**CD81 (CD81 molecule) in Macaca fascicularis**

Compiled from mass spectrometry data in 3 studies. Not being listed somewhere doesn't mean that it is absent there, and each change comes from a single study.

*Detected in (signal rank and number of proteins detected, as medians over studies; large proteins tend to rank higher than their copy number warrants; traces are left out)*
- spinal cord [no. 430 of 5200 (1 study)]
- liver [no. 910 of 4300 (1 study)]
- cerebral cortex [no. 1300 of 5300 (1 study)]

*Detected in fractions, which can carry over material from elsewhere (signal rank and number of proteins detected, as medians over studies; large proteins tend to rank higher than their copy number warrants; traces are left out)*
- cerebral cortex, synaptosomes [no. 400 of 7900 (1 study)]